**I79_003042 CD44 antigen, Cricetulus griseus**

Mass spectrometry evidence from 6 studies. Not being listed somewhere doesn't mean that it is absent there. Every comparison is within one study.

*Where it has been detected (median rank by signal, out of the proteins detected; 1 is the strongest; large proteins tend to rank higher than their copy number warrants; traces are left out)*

CHO-K1 cells	no. 380 of 4400 (3 studies, 200 to 850)
V79 cells	no. 600 of 2200 (1 study)
CHO-K1GS cells	no. 1600 of 4700 (1 study)

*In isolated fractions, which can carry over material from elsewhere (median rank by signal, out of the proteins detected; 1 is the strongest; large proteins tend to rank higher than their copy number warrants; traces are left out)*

CHO cells, culture medium	no. 150 of 1400 (1 study)
CHO cells, subcellular fractions pooled	no. 380 of 4600 (1 study)